# PE 18:0_14:1

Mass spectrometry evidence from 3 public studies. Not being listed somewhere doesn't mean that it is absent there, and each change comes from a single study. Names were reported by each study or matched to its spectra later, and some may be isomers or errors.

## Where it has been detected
- MCF-7 cells (Homo sapiens) [1 study]
- T-47D cells (Homo sapiens) [1 study]
- A549 cells (Homo sapiens) [1 study]
- bone marrow-derived macrophages (Mus musculus) [1 study]

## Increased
- bone marrow-derived macrophages from male C57BL/6J mice | TLR2 ligand (48 h) vs untreated | quantified only in TLR2 (n=4)
- bone marrow-derived macrophages from male C57BL/6J mice | TLR7 ligand (48 h) vs untreated | quantified only in TLR7 (n=4)
- bone marrow-derived macrophages from male C57BL/6J mice | TLR9 ligand (48 h) vs untreated | quantified only in TLR9 (n=4)
- bone marrow-derived macrophages differentiated in culture from C57BL/6J mice | TLR2 ligand (24 h) vs untreated | 2.1× (n=4)
- bone marrow-derived macrophages differentiated in culture from C57BL/6J mice | TLR7 ligand (24 h) vs untreated | 3.1× (n=4)
- bone marrow-derived macrophages differentiated in culture from C57BL/6J mice | TLR9 ligand (24 h) vs untreated | 2.3× (n=4)
- bone marrow-derived macrophages differentiated in culture from C57BL/6J mice | TLR2 ligand (48 h) vs untreated | 7.3× (n=4); this study has 3 more such comparisons
- bone marrow-derived macrophages from C57BL/6J mice | TLR2 ligand (48 h) vs untreated, wild type | quantified only in WT TLR2 (n=4)
- bone marrow-derived macrophages from C57BL/6J mice | TLR2 ligand (48 h) vs untreated, TRIF knockout | quantified only in TRIFKO TLR2 (n=4)
- bone marrow-derived macrophages from C57BL/6J mice | TLR3 ligand (48 h) vs untreated, TRIF knockout | quantified only in TRIFKO TLR3 (n=4)
- bone marrow-derived macrophages from C57BL/6J mice | TLR2 ligand (48 h) vs untreated | 5.7× (n=4)
- bone marrow-derived macrophages from C57BL/6J mice | TLR4 ligand (48 h) vs untreated | 2.6× (n=4)
- bone marrow-derived macrophages from C57BL/6J mice | TLR7 ligand (48 h) vs untreated | 9.7× (n=4)
- bone marrow-derived macrophages from C57BL/6J mice | TLR9 ligand (48 h) vs untreated | 8.6× (n=4)
- bone marrow-derived macrophages from C57BL/6J mice | TLR4 ligand (48 h) vs untreated, in MyD88 knockout | 2.6× (n=4)
- bone marrow-derived macrophages from C57BL/6J mice, wild-type | interferon-gamma vs untreated | 1.6× (n=4)
- bone marrow-derived macrophages from C57BL/6J mice, wild-type | TLR4 ligand vs untreated | 5.3× (n=4)
- bone marrow-derived macrophages from C57BL/6J mice, wild-type | TLR4 ligand plus interferon-gamma vs untreated | 2.5× (n=4)
- bone marrow-derived macrophages from C57BL/6J mice, IFNAR knockout | interferon-gamma vs untreated, in IFNAR knockout cells | 3.2× (n=4); this study has 2 more such comparisons

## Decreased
- human MCF-7 breast cancer cells | giredestrant (1 nM, 7 days) vs DMSO | 1.6× (n=4)
- human MCF-7 breast cancer cells | giredestrant plus palbociclib (7 days) vs DMSO | 1.8× (n=4)